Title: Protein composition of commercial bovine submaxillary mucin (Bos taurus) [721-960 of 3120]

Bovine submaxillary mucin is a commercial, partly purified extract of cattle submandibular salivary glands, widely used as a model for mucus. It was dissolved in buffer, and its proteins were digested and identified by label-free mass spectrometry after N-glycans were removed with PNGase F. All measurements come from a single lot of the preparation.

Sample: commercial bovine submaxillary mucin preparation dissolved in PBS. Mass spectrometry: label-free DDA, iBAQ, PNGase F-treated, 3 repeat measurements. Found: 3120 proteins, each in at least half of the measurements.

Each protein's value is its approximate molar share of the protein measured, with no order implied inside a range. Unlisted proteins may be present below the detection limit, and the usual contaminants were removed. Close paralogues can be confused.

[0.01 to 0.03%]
{"gene_name": "AARS1", "protein_id": "A6QLT9", "protein": "Alanine--tRNA ligase"}
{"gene_name": "ACADL", "protein_id": "Q08D92", "protein": "Long-chain specific acyl-CoA dehydrogenase, mitochondrial"}
{"gene_name": "ACADVL", "protein_id": "P48818", "protein": "Very long-chain specific acyl-CoA dehydrogenase, mitochondrial"}
{"gene_name": "ACLY", "protein_id": "Q32PF2", "protein": "ATP-citrate synthase"}
{"gene_name": "ACSL1", "protein_id": "Q0VCZ8", "protein": "Long-chain-fatty-acid--CoA ligase"}
{"gene_name": "ACTL6A", "protein_id": "A4IFJ8", "protein": "ACTL6A protein"}
{"gene_name": "ADPRS", "protein_id": "Q3SYV9", "protein": "ADP-ribosylhydrolase ARH3"}
{"gene_name": "ADSS2", "protein_id": "A7MBG0", "protein": "Adenylosuccinate synthetase isozyme 2"}
{"gene_name": "AIMP1", "protein_id": "Q3ZBX5", "protein": "Aminoacyl tRNA synthetase complex interacting multifunctional protein 1"}
{"gene_name": "ALDH18A1", "protein_id": "Q2KJH7", "protein": "Delta-1-pyrroline-5-carboxylate synthase"}
{"gene_name": "ALDOC", "protein_id": "Q3ZBY4", "protein": "Fructose-bisphosphate aldolase"}
{"gene_name": "AMDHD2", "protein_id": "A7MBC0", "protein": "N-acetylglucosamine-6-phosphate deacetylase"}
{"gene_name": "ANP32B", "protein_id": "Q3SZC6", "protein": "Acidic leucine-rich nuclear phosphoprotein 32 family member B"}
{"gene_name": "ANPEP", "protein_id": "P79098", "protein": "Aminopeptidase N"}
{"gene_name": "ANXA2", "protein_id": "P04272", "protein": "Annexin A2"}
{"gene_name": "ANXA5", "protein_id": "A0A3Q1MU33", "protein": "Annexin"}
{"gene_name": "AOC3", "protein_id": "Q9TTK6", "protein": "Amine oxidase [copper-containing] 3"}
{"gene_name": "AP2M1", "protein_id": "Q3ZC13", "protein": "AP-2 complex subunit mu"}
{"gene_name": "AP2S1", "protein_id": "Q17QC5", "protein": "AP-2 complex subunit sigma"}
{"gene_name": "APIP", "protein_id": "Q0VCJ2", "protein": "Methylthioribulose-1-phosphate dehydratase"}
{"gene_name": "APPL1", "protein_id": "A5PKI0", "protein": "APPL1 protein"}
{"gene_name": "ARL1", "protein_id": "Q2YDM1", "protein": "ADP-ribosylation factor-like protein 1"}
{"gene_name": "ARPC1B", "protein_id": "Q58CQ2", "protein": "Actin-related protein 2/3 complex subunit 1B"}
{"gene_name": "ARPC3", "protein_id": "Q3T035", "protein": "Actin-related protein 2/3 complex subunit 3"}
{"gene_name": "ARPC5", "protein_id": "G3MXC8", "protein": "Actin-related protein 2/3 complex subunit 5"}
{"gene_name": "ATP1A1", "protein_id": "Q08DA1", "protein": "Sodium/potassium-transporting ATPase subunit alpha-1"}
{"gene_name": "ATP6V1B2", "protein_id": "P31408", "protein": "V-type proton ATPase subunit B, brain isoform"}
{"gene_name": "ATP6V1G1", "protein_id": "P79251", "protein": "V-type proton ATPase subunit G 1"}
{"gene_name": "ATP6V1H", "protein_id": "O46563", "protein": "V-type proton ATPase subunit H"}
{"gene_name": "B2M", "protein_id": "P01888", "protein": "Beta-2-microglobulin"}
{"gene_name": "BABAM2", "protein_id": "A6QQW8", "protein": "BRISC and BRCA1-A complex member 2"}
{"gene_name": "BLVRB", "protein_id": "P52556", "protein": "Flavin reductase (NADPH)"}
{"gene_name": "BPIFB2", "protein_id": "F1MI67", "protein": "BPI fold containing family B member 2"}
{"gene_name": "BPNT1", "protein_id": "Q3ZCK3", "protein": "3'(2'),5'-bisphosphate nucleotidase 1"}
{"gene_name": "BZW1", "protein_id": "F1MZK4", "protein": "Basic leucine zipper and W2 domains 1"}
{"gene_name": "C11HXORF26", "protein_id": "F1MV85", "protein": "C11HXORF26 protein"}
{"gene_name": "C9H6orf58", "protein_id": "A0A3Q1M9A6", "protein": "Chromosome 9 C6orf58 homolog"}
{"gene_name": "CAB39", "protein_id": "Q29RI6", "protein": "Calcium-binding protein 39"}
{"gene_name": "CAPS", "protein_id": "Q0VCC0", "protein": "Calcyphosin"}
{"gene_name": "CARS1", "protein_id": "A4FUC8", "protein": "Cysteine--tRNA ligase"}
{"gene_name": "CCT2", "protein_id": "Q3ZBH0", "protein": "T-complex protein 1 subunit beta"}
{"gene_name": "CCT3", "protein_id": "Q3T0K2", "protein": "T-complex protein 1 subunit gamma"}
{"gene_name": "CCT4", "protein_id": "Q2T9X2", "protein": "T-complex protein 1 subunit delta"}
{"gene_name": "CCT5", "protein_id": "F1MWD3", "protein": "T-complex protein 1 subunit epsilon"}
{"gene_name": "CCT7", "protein_id": "Q2NKZ1", "protein": "T-complex protein 1 subunit eta"}
{"gene_name": "CDH1", "protein_id": "Q6R8F2", "protein": "Cadherin-1"}
{"gene_name": "CFB", "protein_id": "P81187", "protein": "Complement factor B"}
{"gene_name": "CGREF1", "protein_id": "Q24JZ6", "protein": "Cell growth regulator with EF-hand domain 1"}
{"gene_name": "CKMT1", "protein_id": "Q9TTK8", "protein": "Creatine kinase U-type, mitochondrial"}
{"gene_name": "CLTC", "protein_id": "P49951", "protein": "Clathrin heavy chain 1"}
{"gene_name": "CNPY2", "protein_id": "Q1LZ72", "protein": "Canopy 2 homolog (Zebrafish)"}
{"gene_name": "COL6A1", "protein_id": "E1BI98", "protein": "Collagen type VI alpha 1 chain"}
{"gene_name": "COL6A2", "protein_id": "F1MKG2", "protein": "Collagen type VI alpha 2 chain"}
{"gene_name": "COPS3", "protein_id": "A6H7B5", "protein": "COP9 signalosome complex subunit 3"}
{"gene_name": "COPS7A", "protein_id": "F6QE33", "protein": "COP9 complex subunit 7a"}
{"gene_name": "COPZ2", "protein_id": "A0A3Q1LYE2", "protein": "Coatomer subunit zeta"}
{"gene_name": "CPT2", "protein_id": "Q2KJB7", "protein": "Carnitine O-palmitoyltransferase 2, mitochondrial"}
{"gene_name": "CRIP2", "protein_id": "Q0VFX8", "protein": "Cysteine-rich protein 2"}
{"gene_name": "CRK", "protein_id": "E1BQ32", "protein": "CRK proto-onco, adaptor protein"}
{"gene_name": "CSAD", "protein_id": "E1BP41", "protein": "Cysteine sulfinic acid decarboxylase"}
{"gene_name": "CST3", "protein_id": "P01035", "protein": "Cystatin-C"}
{"gene_name": "CSTB", "protein_id": "P25417", "protein": "Cystatin-B"}
{"gene_name": "CUL3", "protein_id": "E1BIN5", "protein": "Cullin 3"}
{"gene_name": "CYB5A", "protein_id": "P00171", "protein": "Cytochrome b5"}
{"gene_name": "CYCS", "protein_id": "P62894", "protein": "Cytochrome c"}
{"gene_name": "CYRIB", "protein_id": "Q2KJI3", "protein": "CYFIP-related Rac1 interactor B"}
{"gene_name": "DBI", "protein_id": "P07107", "protein": "Acyl-CoA-binding protein"}
{"gene_name": "DCI", "protein_id": "F1MTT7", "protein": "3,2-trans-enoyl-CoA isomerase, mitochondrial"}
{"gene_name": "DCN", "protein_id": "P21793", "protein": "Decorin"}
{"gene_name": "DDX1", "protein_id": "Q0IIK5", "protein": "ATP-dependent RNA helicase DDX1"}
{"gene_name": "DDX17", "protein_id": "A7E307", "protein": "RNA helicase"}
{"gene_name": "DHFR", "protein_id": "P00376", "protein": "Dihydrofolate reductase"}
{"gene_name": "DLAT", "protein_id": "P11180", "protein": "Dihydrolipoyllysine-residue acetyltransferase component of pyruvate dehydrogenase complex"}
{"gene_name": "DYNC1LI1", "protein_id": "Q2KII9", "protein": "Dynein light intermediate chain"}
{"gene_name": "EHD2", "protein_id": "Q2KJ47", "protein": "EH-domain containing 2"}
{"gene_name": "EIF2S3", "protein_id": "Q2KHU8", "protein": "Eukaryotic translation initiation factor 2 subunit 3"}
{"gene_name": "EIF3C", "protein_id": "Q3SYW6", "protein": "Eukaryotic translation initiation factor 3 subunit C"}
{"gene_name": "EIF3D", "protein_id": "Q3T122", "protein": "Eukaryotic translation initiation factor 3 subunit D"}
{"gene_name": "EIF3M", "protein_id": "Q3T148", "protein": "Eukaryotic translation initiation factor 3 subunit M"}
{"gene_name": "EIF4A1", "protein_id": "Q3SZ54", "protein": "Eukaryotic initiation factor 4A-I"}
{"gene_name": "EIF4G1", "protein_id": "A0A3Q1MNM7", "protein": "Eukaryotic translation initiation factor 4 gamma 1"}
{"gene_name": "EIF4G2", "protein_id": "Q95L46", "protein": "Eukaryotic translation initiation factor 4 gamma 2"}
{"gene_name": "EIF6", "protein_id": "Q9TU47", "protein": "Eukaryotic translation initiation factor 6"}
{"gene_name": "EPB41L1", "protein_id": "A0A3Q1MGI4", "protein": "Erythrocyte membrane protein band 4.1 like 1"}
{"gene_name": "EPCAM", "protein_id": "Q3T0L5", "protein": "Epithelial cell adhesion molecule"}
{"gene_name": "ERAP1", "protein_id": "F1MU34", "protein": "Aminopeptidase"}
{"gene_name": "ETFB", "protein_id": "Q2TBV3", "protein": "Electron transfer flavoprotein subunit beta"}
{"gene_name": "FABP4", "protein_id": "P48035", "protein": "Fatty acid-binding protein, adipocyte"}
{"gene_name": "FABP5", "protein_id": "P55052", "protein": "Fatty acid-binding protein 5"}
{"gene_name": "FN3KRP", "protein_id": "Q0P592", "protein": "Protein-ribulosamine 3-kinase"}
{"gene_name": "FSCN1", "protein_id": "Q3MHK9", "protein": "Fascin"}
{"gene_name": "FTH1", "protein_id": "O46414", "protein": "Ferritin heavy chain"}
{"gene_name": "GALNT6", "protein_id": "Q5EA41", "protein": "Polypeptide N-acetylgalactosaminyltransferase 6"}
{"gene_name": "GART", "protein_id": "Q59A32", "protein": "Trifunctional purine biosynthetic protein adenosine-3"}
{"gene_name": "GC", "protein_id": "Q3MHN5", "protein": "Vitamin D-binding protein"}
{"gene_name": "GET3", "protein_id": "A5PJI5", "protein": "ATPase GET3"}
{"gene_name": "GK", "protein_id": "Q0IID9", "protein": "Glycerol kinase"}
{"gene_name": "GLRX", "protein_id": "P10575", "protein": "Glutaredoxin-1"}
{"gene_name": "GLRX3", "protein_id": "Q58DA7", "protein": "Glutaredoxin-3"}
{"gene_name": "GLTP", "protein_id": "P68265", "protein": "Glycolipid transfer protein"}
{"gene_name": "GNA11", "protein_id": "P38409", "protein": "Guanine nucleotide-binding protein subunit alpha-11"}
{"gene_name": "GNAI2", "protein_id": "A7MBH9", "protein": "G protein subunit alpha i2"}
{"gene_name": "GNAS", "protein_id": "P04896", "protein": "Guanine nucleotide-binding protein G(s) subunit alpha isoforms short"}
{"gene_name": "GNPDA2", "protein_id": "Q17QL1", "protein": "Glucosamine-6-phosphate deaminase 2"}
{"gene_name": "GRB2", "protein_id": "Q3T0F9", "protein": "Growth factor receptor-bound protein 2"}
{"gene_name": "GUK1", "protein_id": "P46195", "protein": "Guanylate kinase"}
{"gene_name": "GYG1", "protein_id": "Q29RN2", "protein": "Glycogenin 1"}
{"gene_name": "HADHA", "protein_id": "Q3SZ00", "protein": "Enoyl-CoA hydratase"}
{"gene_name": "HNRNPH1", "protein_id": "A0A3Q1LU71", "protein": "Heteroous nuclear ribonucleoprotein H1"}
{"gene_name": "HNRNPL", "protein_id": "E1BIB4", "protein": "Heteroous nuclear ribonucleoprotein L"}
{"gene_name": "HNRNPU", "protein_id": "A2VDN7", "protein": "Heterogeneous nuclear ribonucleoprotein U (Scaffold attachment factor A)"}
{"gene_name": "HP1BP3", "protein_id": "Q08DU9", "protein": "Heterochromatin protein 1-binding protein 3"}
{"gene_name": "HPCAL1", "protein_id": "P29105", "protein": "Hippocalcin-like protein 1"}
{"gene_name": "HRG", "protein_id": "Q9BGU1", "protein": "Histidine-rich glycoprotein"}
{"gene_name": "HSPA2", "protein_id": "P34933", "protein": "Heat shock-related 70 kDa protein 2"}
{"gene_name": "HSPA9", "protein_id": "Q3ZCH0", "protein": "Stress-70 protein, mitochondrial"}
{"gene_name": "IAH1", "protein_id": "Q3SZ16", "protein": "Isoamyl acetate-hydrolyzing esterase 1 homolog"}
{"gene_name": "IARS1", "protein_id": "A7MBC5", "protein": "Isoleucine--tRNA ligase"}
{"gene_name": "IDI1", "protein_id": "Q1LZ95", "protein": "Isopentenyl-diphosphate Delta-isomerase 1"}
{"gene_name": "IGL@", "protein_id": "Q3T101", "protein": "IGL@ protein"}
{"gene_name": "IPO7", "protein_id": "E1BGE5", "protein": "Importin 7"}
{"gene_name": "KNG2", "protein_id": "P01045", "protein": "Kininogen-2"}
{"gene_name": "KPNA3", "protein_id": "F1MIZ9", "protein": "Importin subunit alpha"}
{"gene_name": "KPNA4", "protein_id": "C1JZ67", "protein": "Importin subunit alpha"}
{"gene_name": "KPNA6", "protein_id": "Q0V7M0", "protein": "Importin subunit alpha-7"}
{"gene_name": "KRR1", "protein_id": "Q3B7L9", "protein": "KRR1 small subunit processome component homolog"}
{"gene_name": "KYAT1", "protein_id": "A0JN49", "protein": "Aminotran_1_2 domain-containing protein"}
{"gene_name": "LAMTOR2", "protein_id": "Q3T132", "protein": "Ragulator complex protein LAMTOR2"}
{"gene_name": "LOC510369", "protein_id": "G3N0T0", "protein": "Hypoxanthine phosphoribosyltransferase"}
{"gene_name": "LOC537017", "protein_id": "F1MD44", "protein": "Cytidine monophosphate-N-acetylneuraminic acid hydroxylase"}
{"gene_name": "MAN2C1", "protein_id": "F1MWT0", "protein": "Alpha-mannosidase"}
{"gene_name": "MAPK3", "protein_id": "A0A3Q1MNN7", "protein": "Mitogen-activated protein kinase"}
{"gene_name": "MB", "protein_id": "P02192", "protein": "Myoglobin"}
{"gene_name": "NACA", "protein_id": "Q5E9A1", "protein": "Nascent polypeptide-associated complex subunit alpha"}
{"gene_name": "NADK2", "protein_id": "A0A3Q1MUI7", "protein": "NAD kinase 2, mitochondrial"}
{"gene_name": "NCL", "protein_id": "E1B8K6", "protein": "Nucleolin"}
{"gene_name": "NHLRC2", "protein_id": "A4IF69", "protein": "NHL repeat-containing protein 2"}
{"gene_name": "NIBAN2", "protein_id": "F1MD34", "protein": "Niban apoptosis regulator 2"}
{"gene_name": "NIT2", "protein_id": "Q2T9R6", "protein": "Omega-amidase NIT2"}
{"gene_name": "NME3", "protein_id": "A5PK70", "protein": "Nucleoside diphosphate kinase"}
{"gene_name": "NUCB1", "protein_id": "Q0P569", "protein": "Nucleobindin-1"}
{"gene_name": "OGDH", "protein_id": "Q148N0", "protein": "2-oxoglutarate dehydrogenase complex component E1"}
{"gene_name": "OGN", "protein_id": "P19879", "protein": "Mimecan"}
{"gene_name": "OSBPL2", "protein_id": "E1BL67", "protein": "Oxysterol binding protein like 2"}
{"gene_name": "OVCA2", "protein_id": "Q3SZ07", "protein": "Esterase OVCA2"}
{"gene_name": "PABPC4", "protein_id": "A4IFC3", "protein": "Polyadenylate-binding protein"}
{"gene_name": "PAK2", "protein_id": "A0A3Q1M0G8", "protein": "Non-specific serine/threonine protein kinase"}
{"gene_name": "PCCB", "protein_id": "Q2TBR0", "protein": "Propionyl-CoA carboxylase beta chain, mitochondrial"}
{"gene_name": "PCMT1", "protein_id": "P15246", "protein": "Protein-L-isoaspartate(D-aspartate) O-methyltransferase"}
{"gene_name": "PDCD6", "protein_id": "Q1LZ81", "protein": "PDCD6 protein"}
{"gene_name": "PFDN5", "protein_id": "Q8HYI9", "protein": "Prefoldin subunit 5"}
{"gene_name": "PGRMC2", "protein_id": "F6QJJ8", "protein": "Progesterone receptor membrane component 2"}
{"gene_name": "POLR2H", "protein_id": "F2Z4H3", "protein": "DNA-directed RNA polymerases I, II, and III subunit RPABC3"}
{"gene_name": "PPA1", "protein_id": "P37980", "protein": "Inorganic pyrophosphatase"}
{"gene_name": "PPME1", "protein_id": "Q58DN4", "protein": "Protein phosphatase methylesterase 1"}
{"gene_name": "PPP2R5A", "protein_id": "A2VDZ0", "protein": "Serine/threonine-protein phosphatase 2A 56 kDa regulatory subunit"}
{"gene_name": "PRELP", "protein_id": "Q9GKN8", "protein": "Prolargin"}
{"gene_name": "PRKAR1A", "protein_id": "P00514", "protein": "cAMP-dependent protein kinase type I-alpha regulatory subunit"}
{"gene_name": "PRXL2B", "protein_id": "Q58CY6", "protein": "Prostamide/prostaglandin F synthase"}
{"gene_name": "PSMB8", "protein_id": "Q3T112", "protein": "Proteasome subunit beta type-8"}
{"gene_name": "PSMC1", "protein_id": "Q5E9D7", "protein": "Proteasome 26S ATPase subunit 1"}
{"gene_name": "PSMC4", "protein_id": "Q3T030", "protein": "26S proteasome regulatory subunit 6B"}
{"gene_name": "PSMC6", "protein_id": "Q2KIW6", "protein": "26S proteasome regulatory subunit 10B"}
{"gene_name": "PSMD14", "protein_id": "Q17QP9", "protein": "Proteasome (Prosome, macropain) 26S subunit, non-ATPase, 14"}
{"gene_name": "PSME1", "protein_id": "Q4U5R3", "protein": "Proteasome activator complex subunit 1"}
{"gene_name": "PSME2", "protein_id": "Q5E9G3", "protein": "Proteasome activator complex subunit 2"}
{"gene_name": "PTBP1", "protein_id": "Q8WN55", "protein": "Polypyrimidine tract-binding protein 1"}
{"gene_name": "PTX3", "protein_id": "G3X6Q8", "protein": "Pentraxin-related protein PTX3"}
{"gene_name": "RAB10", "protein_id": "A6QLS9", "protein": "RAB10 protein"}
{"gene_name": "RAB18", "protein_id": "Q0IIG8", "protein": "Ras-related protein Rab-18"}
{"gene_name": "RAB4A", "protein_id": "Q2TBH7", "protein": "Ras-related protein Rab-4A"}
{"gene_name": "RAB5C", "protein_id": "Q58DS9", "protein": "Ras-related protein Rab-5C"}
{"gene_name": "RBP1", "protein_id": "P02694", "protein": "Retinol-binding protein 1"}
{"gene_name": "RCC1", "protein_id": "A0A3Q1LX10", "protein": "Regulator of chromosome condensation 1"}
{"gene_name": "RO60", "protein_id": "F1MIZ7", "protein": "Ro60, Y RNA binding protein"}
{"gene_name": "RP2", "protein_id": "A7Z024", "protein": "Protein XRP2"}
{"gene_name": "RPA3", "protein_id": "Q3SZ11", "protein": "Replication protein A3"}
{"gene_name": "RPE", "protein_id": "A5D7P1", "protein": "Ribulose-phosphate 3-epimerase"}
{"gene_name": "RPL9", "protein_id": "Q3SYR7", "protein": "Large ribosomal subunit protein uL6"}
{"gene_name": "RPRD1B", "protein_id": "A6QLW3", "protein": "Regulation of nuclear pre-mRNA domain-containing protein"}
{"gene_name": "RPS15", "protein_id": "Q56K10", "protein": "Small ribosomal subunit protein uS19"}
{"gene_name": "RPS20", "protein_id": "Q3ZBH8", "protein": "Small ribosomal subunit protein uS10"}
{"gene_name": "RTCB", "protein_id": "Q5E9T9", "protein": "RNA-splicing ligase RtcB homolog"}
{"gene_name": "S100A10", "protein_id": "P60902", "protein": "Protein S100-A10"}
{"gene_name": "SEC14L4", "protein_id": "A0A3Q1LYF4", "protein": "SEC14 like lipid binding 4"}
{"gene_name": "SEC24A", "protein_id": "A6QNT8", "protein": "Protein transport protein Sec24A"}
{"gene_name": "SELENOF", "protein_id": "A8YXY3", "protein": "Selenoprotein F"}
{"gene_name": "SEPTIN8", "protein_id": "Q0VCP4", "protein": "Septin-8"}
{"gene_name": "SERPINF2", "protein_id": "P28800", "protein": "Alpha-2-antiplasmin"}
{"gene_name": "SET", "protein_id": "Q2TBR3", "protein": "SET nuclear oncogene"}
{"gene_name": "SF3A3", "protein_id": "Q3SWY7", "protein": "Splicing factor 3a subunit 3"}
{"gene_name": "SFPQ", "protein_id": "A0A3Q1LXA1", "protein": "Splicing factor proline and glutamine rich"}
{"gene_name": "SHMT2", "protein_id": "Q3SZ20", "protein": "Serine hydroxymethyltransferase, mitochondrial"}
{"gene_name": "SIRT2", "protein_id": "A0A3Q1MRF4", "protein": "NAD-dependent protein deacetylase"}
{"gene_name": "SNRPF", "protein_id": "Q3T0Z8", "protein": "Small nuclear ribonucleoprotein F"}
{"gene_name": "STAT1", "protein_id": "Q05FF2", "protein": "Signal transducer and activator of transcription"}
{"gene_name": "STK24", "protein_id": "A0A3Q1M0C2", "protein": "Serine/threonine kinase 24"}
{"gene_name": "STRAP", "protein_id": "Q5E959", "protein": "Serine-threonine kinase receptor-associated protein"}
{"gene_name": "SUOX", "protein_id": "Q3MHX0", "protein": "Sulfite oxidase"}
{"gene_name": "TATDN1", "protein_id": "Q148G4", "protein": "Deoxyribonuclease TATDN1"}
{"gene_name": "TCEB2", "protein_id": "Q3SZ32", "protein": "Transcription elongation factor B (SIII), polypeptide 2 (18kDa, elongin B)"}
{"gene_name": "THOP1", "protein_id": "Q1JPJ8", "protein": "Thimet oligopeptidase"}
{"gene_name": "THYN1", "protein_id": "A0A3Q1MXF1", "protein": "Thymocyte nuclear protein 1"}
{"gene_name": "TOM1", "protein_id": "A0A3Q1MAL1", "protein": "Target of myb1 membrane trafficking protein"}
{"gene_name": "TPP2", "protein_id": "A5PK39", "protein": "Tripeptidyl-peptidase 2"}
{"gene_name": "TRNT1", "protein_id": "Q1RML6", "protein": "tRNA nucleotidyl transferase 1"}
{"gene_name": "TTLL12", "protein_id": "Q08E58", "protein": "Tubulin tyrosine ligase like 12"}
{"gene_name": "TUBB4B", "protein_id": "Q3MHM5", "protein": "Tubulin beta-4B chain"}
{"gene_name": "TXNDC17", "protein_id": "Q95M40", "protein": "Thioredoxin domain-containing protein 17"}
{"gene_name": "UBA6", "protein_id": "F1ME38", "protein": "Ubiquitin like modifier activating enzyme 6"}
{"gene_name": "UBE2G2", "protein_id": "Q17QG5", "protein": "Ubiquitin-conjugating enzyme E2 G2"}
{"gene_name": "UBE2I", "protein_id": "A6H744", "protein": "UBE2I protein"}
{"gene_name": "UBE2V2/UBE2V1", "protein_id": "Q3SZ43", "protein": "Ubiquitin-conjugating enzyme E2 variant 2"}
{"gene_name": "VNN1", "protein_id": "Q58CQ9", "protein": "Pantetheinase"}
{"gene_name": "XDH", "protein_id": "P80457", "protein": "Xanthine dehydrogenase/oxidase"}

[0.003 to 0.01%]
{"gene": "AHSA1", "accession": "Q3T0G3", "name": "AHA1, activator of heat shock 90kDa protein ATPase homolog 1 (Yeast)"}
{"gene": "ARMC10", "accession": "A0A3Q1MK64", "name": "Armadillo repeat containing 10"}
{"gene": "CLEC3B", "accession": "Q2KIS7", "name": "Tetranectin"}
{"gene": "COL18A1", "accession": "A8E654", "name": "COL18A1 protein"}
{"gene": "CZIB", "accession": "Q32P66", "name": "CXXC motif containing zinc binding protein"}
{"gene": "DCXR", "accession": "G3N1E7", "name": "L-xylulose reductase"}
{"gene": "DYM", "accession": "A0A3Q1MPF2", "name": "Dymeclin"}
{"gene": "DYNLL1/DYNLL2", "accession": "P61285", "name": "Dynein light chain 1, cytoplasmic"}
{"gene": "FASN", "accession": "F1N647", "name": "Fatty acid synthase"}
{"gene": "FKBP1A", "accession": "P18203", "name": "Peptidyl-prolyl cis-trans isomerase FKBP1A"}
{"gene": "GORASP1", "accession": "A0A3Q1MEH7", "name": "Golgi reassembly stacking protein 1"}
{"gene": "HDGF", "accession": "Q9XSK7", "name": "Hepatoma-derived growth factor"}
{"gene": "HGS", "accession": "Q0V8S0", "name": "Hepatocyte growth factor-regulated tyrosine kinase substrate"}
{"gene": "HINT1", "accession": "P62958", "name": "Adenosine 5'-monophosphoramidase HINT1"}
{"gene": "LCN2", "accession": "E1B6Z6", "name": "Lipocalin 2"}
{"gene": "MAL2", "accession": "A2VE13", "name": "Protein MAL2"}
{"gene": "MAPK13", "accession": "Q3T0N5", "name": "Mitogen-activated protein kinase 13"}
{"gene": "NHERF1", "accession": "Q3SZK8", "name": "Na(+)/H(+) exchange regulatory cofactor NHE-RF1"}
{"gene": "PLEC", "accession": "A0A3Q1LXK9", "name": "Plectin"}
{"gene": "PPM1F", "accession": "E1BF95", "name": "Protein phosphatase, Mg2+/Mn2+ dependent 1F"}
{"gene": "SAMHD1", "accession": "Q0VCA5", "name": "Deoxynucleoside triphosphate triphosphohydrolase SAMHD1"}
{"gene": "SNRPD3", "accession": "F1MZ00", "name": "Small nuclear ribonucleoprotein Sm D3"}
{"gene": "SWAP70", "accession": "P0C1G6", "name": "Switch-associated protein 70"}
{"gene": "VCAN", "accession": "P81282", "name": "Versican core protein"}
{"gene": "VPS35", "accession": "Q2HJG5", "name": "Vacuolar protein sorting-associated protein 35"}